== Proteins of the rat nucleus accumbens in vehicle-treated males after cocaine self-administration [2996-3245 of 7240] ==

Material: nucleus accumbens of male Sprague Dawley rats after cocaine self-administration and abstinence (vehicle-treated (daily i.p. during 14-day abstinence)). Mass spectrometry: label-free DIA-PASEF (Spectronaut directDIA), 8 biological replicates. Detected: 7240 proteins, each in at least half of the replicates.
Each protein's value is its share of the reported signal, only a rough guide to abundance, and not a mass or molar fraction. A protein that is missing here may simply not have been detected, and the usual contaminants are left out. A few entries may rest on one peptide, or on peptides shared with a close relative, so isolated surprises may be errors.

Suppressor of IKBKE 1 (Sike1) [Q5FWT9]: 59 ppm; Uncharacterized protein C19orf47 homolog (C1h19orf47) [A0JPQ7]: 59 ppm, seen in 7 of 8; ubiquitinyl hydrolase 1 (Usp24) [F1LSM0]: 59 ppm; DnaJ homolog subfamily C member 10 (Dnajc10) [Q498R3]: 59 ppm; Alpha-2-macroglobulin receptor-associated protein (Lrpap1) [Q99068]: 59 ppm; Myotubularin-related protein 12 (Mtmr12) [Q5FVM6]: 59 ppm; Nuclear pore membrane glycoprotein 210 (Nup210) [P11654]: 59 ppm; CDGSH iron-sulfur domain-containing protein 2 (Cisd2) [D4AAE9]: 59 ppm; Phosphatidylinositol 3,4,5-trisphosphate 3-phosphatase and dual-specificity protein phosphatase PTEN (Pten) [O54857]: 59 ppm; non-specific serine/threonine protein kinase (Srpk2) [A0A0G2JX62]: 59 ppm; Switching B-cell complex subunit SWAP70 (Swap70) [D3ZRE7]: 59 ppm; E3 ubiquitin-protein ligase HACE1 (Hace1) [D3ZBM7]: 59 ppm; Phosphatidylinositol-4-phosphate 3-kinase, catalytic subunit type 2 alpha (Pik3c2a) [D3ZTF6]: 59 ppm; Sortilin-related VPS10 domain containing receptor 1 (Sorcs1) [A0A8I5ZLQ5]: 59 ppm; Syntaxin-6 (Stx6) [Q63635]: 59 ppm; Methionine-R-sulfoxide reductase B2, mitochondrial (Msrb2) [Q4FZX5]: 59 ppm; P2Y purinoceptor 1 (P2ry1) [P49651]: 59 ppm; Phosphoinositide-3-kinase regulatory subunit 2 (Pik3r2) [A6KA00]: 59 ppm.
Bromodomain adjacent to zinc finger domain, 1B (Baz1b) [A0A8I6ALC2]: 59 ppm; Protein PAT1 homolog 1 (Patl1) [B5DF93]: 59 ppm; Centrin 2 (Cetn2) [G3V9W0]: 59 ppm; DNA polymerase delta interacting protein 2 (Poldip2) [E9PT51]: 59 ppm; Activity-regulated cytoskeleton-associated protein (Arc) [Q63053]: 59 ppm; Hsp70-binding protein 1 (Hspbp1) [Q6IMX7]: 58 ppm; SHC-transforming protein 3 (Shc3) [O70143]: 58 ppm; Bri3 binding protein (Bri3bp) [A0A8I6AHD0]: 58 ppm; Vesicle-associated membrane protein 7 (Vamp7) [Q9JHW5]: 58 ppm; Sphingosine 1-phosphate receptor 1 (S1pr1) [P48303]: 58 ppm; RNA helicase (Ddx42) [A0A8I5ZLP6]: 58 ppm; Junctional adhesion molecule A (F11r) [Q9JHY1]: 58 ppm; Peptidyl-prolyl cis-trans isomerase-like 3 (Ppil3) [Q812D3]: 58 ppm; Sys1 golgi trafficking protein (Dbndd2) [A0A8I6B4E1]: 58 ppm; Adaptor related protein complex 3 subunit sigma 1 (Ap3s1) [G3V9Y9]: 58 ppm; Small nuclear ribonucleoprotein U5 subunit 40 (Snrnp40) [D4A944]: 58 ppm; Double-strand break repair protein MRE11 (Mre11) [Q9JIM0]: 58 ppm; Islet cell autoantigen 1 (Ica1) [Q63054]: 58 ppm.
Pre-B-cell leukemia transcription factor-interacting protein 1 (Pbxip1) [A2VD12]: 58 ppm; Ras-related protein Rab-12 (Rab12) [P35284]: 58 ppm; Ubiquilin 1 (Ubqln1) [A0A8I5ZXD7]: 58 ppm; Thiosulfate sulfurtransferase like domain containing 3 (Tstd3) [A0A8I6GJH7]: 58 ppm; Next to BRCA1 gene 1 protein (Nbr1) [Q501R9]: 58 ppm; Large proline-rich protein BAG6 (Bag6) [Q6MG49]: 58 ppm; Cyclin-dependent kinase 18 (Cdk18) [O35832]: 58 ppm; 5E5 antigen (Q63003): 58 ppm; Anion exchange protein (Slc4a3) [G3V8P8]: 58 ppm; mRNA export factor (Rae1) [Q3SWS8]: 58 ppm; Ubiquitin-like modifier activating enzyme 6 (Uba6) [D4A8H3]: 58 ppm; U4/U6.U5 tri-snRNP-associated protein 1 (Sart1) [Q5XIW8]: 58 ppm; Ubiquitin carboxyl-terminal hydrolase 54 (Usp54) [Q6IE24]: 58 ppm; FACT complex subunit (Supt16h) [A0A8I5ZJ57]: 58 ppm; Heat shock protein 90 alpha family class B member 1, pseudogene 13 (Hsp90ab1-ps13) [A0A8I6GLF3]: 58 ppm; Ras-related protein Rab-4A (Rab4a) [P05714]: 58 ppm; Regulatory associated protein of MTOR, complex 1 (Rptor) [A0A8I6ANV2]: 58 ppm; NHP2-like protein 1 (Snu13) [P55770]: 58 ppm.
Eukaryotic translation initiation factor 3 subunit I (Eif3i) [B0BNA7]: 58 ppm; Retinol dehydrogenase 11 (Rdh11) [A0A8I6G5Z7]: 58 ppm; NADH dehydrogenase (ubiquinone) complex I, assembly factor 6 (Ndufaf6) [D3ZN43]: 58 ppm; Syntaxin binding protein 6 (Stxbp6) [A0A8I6A7D8]: 58 ppm; Mitochondrial ribosomal protein S34 (Mrps34) [D4ABM5]: 58 ppm; RAN GTPase activating protein 1 (Rangap1) [A0A0G2K5R3]: 58 ppm; Phosphodiesterase (Pde1c) [A0A8I5Y1F5]: 58 ppm; Kynurenine--oxoglutarate transaminase 3 (Kyat3) [Q58FK9]: 58 ppm; Prostaglandin reductase 3 (Ptgr3) [D4A264]: 58 ppm; Junctophilin-4 (Jph4) [Q69FB3]: 58 ppm; Farnesyl pyrophosphate synthase (Fdps) [Q7TPK0]: 58 ppm; Peptidylglycine alpha-amidating monooxygenase (Pam) [P14925]: 58 ppm; Zinc finger Ran-binding domain-containing protein 2 (Zranb2) [O35986]: 57 ppm; Ras-related protein Rab-8A (Rab8a) [P35280]: 57 ppm; glyceraldehyde-3-phosphate dehydrogenase (phosphorylating) (AABR07071101.1) [D3ZQT0]: 57 ppm; Small ribosomal subunit protein uS19 (Rps15) [P62845]: 57 ppm; MAM domain containing glycosylphosphatidylinositol anchor 2 (Mdga2) [A0A8I6AD32]: 57 ppm; Phosphoribosyl pyrophosphate synthase-associated protein 1 (Prpsap1) [Q63468]: 57 ppm.
Junctional cadherin 5 associated (Jcad) [F1M6T3]: 57 ppm; Histone deacetylase 1 (Hdac1) [Q4QQW4]: 57 ppm; Neurofibromin 1 (Nf1) [F1LM28]: 57 ppm; ADAM metallopeptidase domain 23 (Adam23) [A0A8I6AMQ9]: 57 ppm; Acid sphingomyelinase-like phosphodiesterase (Smpdl3b) [Q4V7D9]: 57 ppm; dipeptidyl-peptidase IV (Dpp9) [A0A8I6G9M9]: 57 ppm; WD repeat and FYVE domain containing 3 (Wdfy3) [A0A0G2K9M4]: 57 ppm; 5'-nucleotidase (Nt5e) [P21588]: 57 ppm; Probable E3 ubiquitin-protein ligase HERC4 (Herc4) [Q5PQN1]: 57 ppm; sulfite oxidase (Suox) [G3V6R5]: 57 ppm; Small glutamine-rich tetratricopeptide repeat-containing protein beta (Sgtb) [Q80W98]: 57 ppm; MAP6 domain containing 1 (Map6d1) [D3ZT16]: 57 ppm; Cytosolic 10-formyltetrahydrofolate dehydrogenase (Aldh1l1) [P28037]: 57 ppm; Interferon-induced, double-stranded RNA-activated protein kinase (Eif2ak2) [Q63184]: 57 ppm; Host cell factor 1 (Hcfc1) [D3ZN95]: 57 ppm; Aminomethyltransferase (Amt) [A0A8I6A0K6]: 57 ppm; Eukaryotic translation initiation factor 3 subunit D (Eif3d) [Q6AYK8]: 57 ppm; Solute carrier family 25, member 44 (Slc25a44) [A0A0U1RRQ6]: 57 ppm.
Protein-serine O-palmitoleoyltransferase porcupine (Porcn) [A0A8I5Y6B0]: 57 ppm; Ubiquitin-conjugating enzyme E2 D1 (Ube2d1) [D3ZDK2]: 57 ppm; Coiled-coil domain-containing protein 43 (Ccdc43) [Q5BK07]: 57 ppm; peptidyl-tRNA hydrolase (Ptrhd1) [D3ZBG6]: 57 ppm; 5'-deoxynucleotidase HDDC2 (Hddc2) [D3ZKT8]: 57 ppm; 5-oxoprolinase (Oplah) [P97608]: 57 ppm; 1-phosphatidylinositol 4,5-bisphosphate phosphodiesterase delta-1 (Plcd1) [P10688]: 57 ppm; Small ribosomal subunit protein mS29 (Dap3) [A0A8I6GLX9]: 57 ppm; Ephrin type-B receptor 1 (Ephb1) [P09759]: 57 ppm; Tyrosine-protein phosphatase non-receptor type 5 (Ptpn5) [P35234]: 57 ppm; Protein phosphatase 1 regulatory subunit 21 (Ppp1r21) [A0A8I6B588]: 57 ppm; CTP synthase 2 (Ctps2) [Q5U2N0]: 57 ppm; Dedicator of cytokinesis 9 (Dock9) [A0A0G2K2I6]: 57 ppm; Oxygen-dependent coproporphyrinogen-III oxidase, mitochondrial (Cpox) [Q3B7D0]: 57 ppm; Vacuolar protein sorting-associated protein 33A (Vps33a) [Q3KRF0]: 57 ppm; ATP-dependent (S)-NAD(P)H-hydrate dehydratase (Naxd) [D4AAT7]: 57 ppm; Mitochondrial import inner membrane translocase subunit Tim8 A (Timm8a) [Q9WVA1]: 57 ppm; Uridine 5'-monophosphate synthase (Umps) [A6IRJ8]: 57 ppm.
Coiled-coil domain-containing protein 91 (Ccdc91) [Q6AY97]: 57 ppm; Exocyst complex component 8 (Exoc8) [O54924]: 56 ppm; Insulin-like growth factor 2 receptor (Igf2r) [A0A8I6AI55]: 56 ppm; Pumilio homolog 1 (Pum1) [A0A8I6ALJ5]: 56 ppm; S-methyl-5'-thioadenosine phosphorylase (Mtap) [A0A0G2K583]: 56 ppm; Aa1018 (Vtn) [Q7TQ11]: 56 ppm; Seizure related 6 homolog like (Sez6l) [A0A8I5ZKI8]: 56 ppm; Methionine aminopeptidase 2 (Metap2) [P38062]: 56 ppm; Phosphodiesterase (Pde8b) [A0A8I5ZTX5]: 56 ppm; TBC1 domain family member 23 (Tbc1d23) [D4AAH9]: 56 ppm; glyceraldehyde-3-phosphate dehydrogenase (phosphorylating) (Gapdhl10) [A0A0G2K8S2]: 56 ppm; Diacylglycerol kinase alpha (Dgka) [P51556]: 56 ppm; N-acetylgalactosamine-6-sulfatase (Galns) [Q32KJ6]: 56 ppm; Diphosphoinositol polyphosphate phosphohydrolase 2 (Nudt4) [Q99MY2]: 56 ppm; GATOR complex protein NPRL3 (Nprl3) [A0A0G2K0K3]: 56 ppm; Potassium voltage-gated channel subfamily A member 2 (Kcna2) [P63142]: 56 ppm; Dishevelled associated activator of morphogenesis 1 (Daam1) [A0A8I6GM04]: 56 ppm; CXXC motif containing zinc binding protein (Czib) [Q498R7]: 56 ppm.
Mitochondrial ribosomal protein S35 (Mrps35) [D4A9Z6]: 56 ppm; Beclin-1 (Becn1) [Q91XJ1]: 56 ppm; Small ribosomal subunit protein eS21 (Rps21) [P05765]: 56 ppm; Probable ATP-dependent RNA helicase DDX46 (Ddx46) [Q62780]: 56 ppm; Rho GTPase-activating protein 26 (Arhgap26) [A0A8I6AAB3]: 56 ppm; Kynurenine/alpha-aminoadipate aminotransferase, mitochondrial (Aadat) [Q64602]: 56 ppm; RAB33B, member RAS oncogene family (Rab33b) [F1LW77]: 56 ppm; Phytanoyl-CoA dioxygenase, peroxisomal (Phyh) [P57093]: 56 ppm, seen in 7 of 8; glyceraldehyde-3-phosphate dehydrogenase (phosphorylating) (ENSRNOG00000068856) [A0A8I5ZWK4]: 56 ppm; RUN and FYVE domain containing 2 (Rufy2) [A0A8I5ZTG8]: 56 ppm; EFR3 homolog A (Efr3a) [A0A8I6ADR8]: 56 ppm; Cytohesin-1 (Cyth1) [P97694]: 56 ppm; Mitochondrial ribosomal protein S30 (Mrps30) [A0A8I6AUY4]: 56 ppm; Distal membrane-arm assembly complex protein 2 (Dmac2) [Q5I0I4]: 56 ppm; Centromere/kinetochore protein zw10 homolog (Zw10) [Q4V8C2]: 56 ppm; Protein LZIC (Lzic) [Q5PQN7]: 56 ppm; Mitochondrial peptide methionine sulfoxide reductase (Msra) [Q923M1]: 56 ppm; Ral GTPase activating protein non-catalytic subunit beta (Ralgapb) [A0A0G2K0K8]: 56 ppm.
GTP-binding protein REM 2 (Rem2) [Q9WTY2]: 56 ppm; Raftlin family member 2 (Rftn2) [A0A8I5XV77]: 56 ppm; Brefeldin A-inhibited guanine nucleotide-exchange protein 2 (Arfgef2) [Q7TSU1]: 56 ppm; Talin 1 (Tln1) [A0A8I6ABG6]: 56 ppm; ADAM metallopeptidase domain 11 (Adam11) [A0A1W2Q6C2]: 56 ppm; Arginine-hydroxylase NDUFAF5, mitochondrial (Ndufaf5) [B2GV71]: 56 ppm; Heterogeneous nuclear ribonucleoprotein L-like (Hnrnpll) [D4A3E1]: 56 ppm; Transcription factor BTF3 (Btf3l4) [D4A3I4]: 56 ppm; Ankyrin repeat domain 28 (Ankrd28) [A0A8I5ZRD0]: 56 ppm; ER membrane protein complex subunit 3 (Emc3) [Q5U2V8]: 56 ppm; non-specific serine/threonine protein kinase (Stk25) [A0A8I5ZQ80]: 56 ppm; Rho guanine nucleotide exchange factor 9 (Arhgef9) [A0A8I5ZMR8]: 56 ppm; Huntingtin interacting protein 1 (Hip1) [G3V8Y8]: 55 ppm; Coiled-coil domain containing 136 (Ccdc136) [A0A8I5ZKP3]: 55 ppm; Leucine-rich repeat and fibronectin type-III domain-containing protein 4 (Lrfn4) [D4ABX8]: 55 ppm; Mago homolog B, exon junction complex subunit (Magohb) [F1M0X6]: 55 ppm; Selenoprotein O (Selenoo) [A0A0G2K1N9]: 55 ppm; Serine/arginine-rich splicing factor 6 (Srsf6) [G3V6S8]: 55 ppm.
Large ribosomal subunit protein mL42 (Mrpl42) [P0C2B9]: 55 ppm; Inosine-5'-monophosphate dehydrogenase 2 (Impdh2) [E9PU28]: 55 ppm; DENN domain containing 10 (Dennd10) [F1LNS2]: 55 ppm; Monocarboxylate transporter 1 (Slc16a1) [P53987]: 55 ppm; Regulator of chromosome condensation (Rcc1) [A0A8I5ZMN7]: 55 ppm; Lysocardiolipin acyltransferase 1 (Lclat1) [D3ZFF4]: 55 ppm; Nucleoporin NUP35 (Nup35) [Q68FY1]: 55 ppm; NUBP iron-sulfur cluster assembly factor like (Nubpl) [A0A8I6ARC8]: 55 ppm; Adenylate cyclase type 3 (Adcy3) [P21932]: 55 ppm; Cleavage and polyadenylation specificity factor subunit 6 (Cpsf6) [A0A8I6AMJ9]: 55 ppm; poly(A)-specific ribonuclease (Cnot8) [A6HEQ7]: 55 ppm; Large ribosomal subunit protein uL29 (Rpl35) [P17078]: 55 ppm; Wiskott-Aldrich syndrome protein family member (Wasf3) [A0A8I6G8L2]: 55 ppm; Isopentenyl-diphosphate Delta-isomerase 1 (Idi1) [O35760]: 55 ppm; YTH domain-containing family protein (Ythdf3) [A0A8I6ACC2]: 55 ppm; Golgin subfamily A member 4 (Golga4) [Q5U4E6]: 55 ppm; Solute carrier family 23 member 2 (Slc23a2) [Q9WTW8]: 55 ppm; Sialate O-acetylesterase (Siae) [P82450]: 55 ppm.
WD repeat-containing protein 44 (Wdr44) [A0A0G2K7S6]: 55 ppm; Calcium-transporting ATPase (Atp2c1) [A0A8I5Y5G2]: 55 ppm; Prostaglandin F2 receptor inhibitor (Ptgfrn) [F1M790]: 55 ppm; RILP-like protein 1 (Rilpl1) [D3ZUQ0]: 55 ppm; ATP synthase subunit ATP5MPL, mitochondrial (Atp5mpl) [D3Z9R8]: 55 ppm; Sodium channel protein type 10 subunit alpha (Scn10a) [Q62968]: 55 ppm; AH receptor-interacting protein (Aip) [Q5FWY5]: 55 ppm; PNKD metallo-beta-lactamase domain containing (Pnkd) [F1M1E4]: 55 ppm; Vacuolar protein sorting 13 homolog A (Vps13a) [A0A8I5ZJJ9]: 55 ppm; Transferrin receptor protein 1 (Tfrc) [Q99376]: 55 ppm; Alpha-aminoadipic semialdehyde synthase, mitochondrial (Aass) [A2VCW9]: 55 ppm; FLII, actin remodeling protein (Flii) [F7F0E5]: 55 ppm; Semaphorin 4D (Sema4d) [A0A8I6G5Q1]: 55 ppm; Adhesion G protein-coupled receptor L2 (Adgrl2) [O88923]: 55 ppm; STE20-like serine/threonine-protein kinase (Slk) [O08815]: 55 ppm; G-protein-signaling modulator 1 (Gpsm1) [Q9R080]: 55 ppm; Leucine zipper protein 1 (Luzp1) [Q9ESV1]: 55 ppm; BTB domain containing 17 (Btbd17) [D4A8L9]: 55 ppm.
Proteasome subunit beta type-8 (Psmb8) [P28064]: 55 ppm; Non-muscle caldesmon (Cald1) [Q62736]: 55 ppm; Guanine nucleotide-binding protein G(i) subunit alpha-3 (Gnai3) [P08753]: 55 ppm; Serpin H1 (Serpinh1) [A6I6G9]: 55 ppm; Forkhead box K1 (Foxk1) [D3ZU55]: 55 ppm; Calcineurin B homologous protein 3 (Tesc) [A0A8I5Y9W2]: 55 ppm; Dishevelled associated activator of morphogenesis 2 (Daam2) [A0A0G2K988]: 55 ppm; Selenoprotein F (Selenof) [Q923V8]: 55 ppm; ATP-dependent RNA helicase DHX30 (Dhx30) [Q5BJS0]: 55 ppm; RUN and FYVE domain containing 1 (Rufy1) [F1LR42]: 54 ppm; Tubulin alpha chain (ENSRNOG00000070725) [A0A8I6AF82]: 54 ppm; Kinectin 1 (Ktn1) [A0A8I6AJ62]: 54 ppm; Dipeptidyl peptidase 3 (Dpp3) [O55096]: 54 ppm; Peptidyl-prolyl cis-trans isomerase FKBP1B (Fkbp1b) [P97534]: 54 ppm; TIAM Rac1 associated GEF 2 (Tiam2) [D3ZMS5]: 54 ppm; N-acetylneuraminate lyase (Npl) [Q66H59]: 54 ppm; ELKS/Rab6-interacting/CAST family member 1 (Erc1) [Q811U3]: 54 ppm; protein-serine/threonine phosphatase (Ctdsp2) [M0R5X1]: 54 ppm.
GrpE protein homolog 1, mitochondrial (Grpel1) [P97576]: 54 ppm; C-terminal-binding protein 2 (Ctbp2) [Q9EQH5]: 54 ppm; Inositol polyphosphate-5-phosphatase A (Inpp5a) [D3ZZX1]: 54 ppm; CAAX prenyl protease (Zmpste24) [D4A5K6]: 54 ppm; Similar to CG31122-PA (C9h2orf69) [G3V7A7]: 54 ppm; Dynactin subunit 5 (Dctn5) [A0A8I6A0T5]: 54 ppm; Tetratricopeptide repeat protein 5 (Ttc5) [Q5BK48]: 54 ppm; Family with sequence similarity 120C (Fam120c) [A0A8I6A052]: 54 ppm; PEST proteolytic signal-containing nuclear protein (Pcnp) [A0A8I5ZNV8]: 54 ppm; AMP deaminase 3 (Ampd3) [O09178]: 54 ppm; Adhesion G protein-coupled receptor B2 (Adgrb2) [A0A0G2K6N2]: 54 ppm; Protein arginine N-methyltransferase 5 (Prmt5) [D4A0E8]: 54 ppm; Nidogen-2 (Nid2) [B5DFC9]: 54 ppm; Eukaryotic translation elongation factor 1 alpha 2 (Kcnq2) [F1M6X3]: 54 ppm; ADP-ribosylation factor like GTPase 15 (Arl15) [A0A8I5ZSX7]: 54 ppm; Enhancer trap locus 4 (Etl4) [A0A8I5YBN1]: 54 ppm; Ubiquitin carboxyl-terminal hydrolase 4 (Usp4) [B2GUZ1]: 54 ppm; NudC domain containing 3 (Nudcd3) [A0A8I5Y9V8]: 54 ppm.
Acyl-CoA-binding domain-containing protein 6 (Acbd6) [Q5RJK8]: 54 ppm; ATP synthase F(0) complex subunit a (Mt-atp6) [P05504]: 54 ppm; non-specific serine/threonine protein kinase (Mark4) [A0A0G2JTD8]: 54 ppm; MAP7 domain-containing protein 1 (Map7d1) [A0A8I5ZM56]: 54 ppm; Anaphase-promoting complex subunit 5 (Anapc5) [A1L1K3]: 54 ppm; Pleckstrin homology domain containing O2 (Plekho2) [D3Z9K4]: 54 ppm; Sepiapterin reductase (Spr) [P18297]: 54 ppm; Glutathione synthetase (Gss) [P46413]: 54 ppm; Calcium-activated potassium channel subunit alpha-1 (Kcnma1) [Q62976]: 53 ppm; Palmitoyl thioesterase CPT1C (Cpt1c) [F1LN46]: 53 ppm; Histone deacetylase complex subunit SAP18 (Sap18) [G3V7F6]: 53 ppm; NADPH:adrenodoxin oxidoreductase, mitochondrial (Fdxr) [P56522]: 53 ppm; Dihydroxyacetone phosphate acyltransferase (Gnpat) [Q9ES71]: 53 ppm; Glyceraldehyde-3-phosphate dehydrogenase (LOC134480898) [A0A0G2K7M1]: 53 ppm; Eukaryotic translation initiation factor 3 subunit G (Eif3g) [Q5RK09]: 53 ppm; Vacuole membrane protein 1 (Vmp1) [Q91ZQ0]: 53 ppm.